== col14a1a (Collagen, type XIV, alpha 1a) in Danio rerio ==

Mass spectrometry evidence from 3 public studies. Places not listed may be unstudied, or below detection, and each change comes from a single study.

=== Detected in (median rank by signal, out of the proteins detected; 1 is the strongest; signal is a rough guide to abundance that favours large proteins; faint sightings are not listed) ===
embryo — rank 1300 of 7700 (1 study)
larval trunk — rank 1500 of 5700 (1 study)
larva — rank 1800 of 6000 (1 study)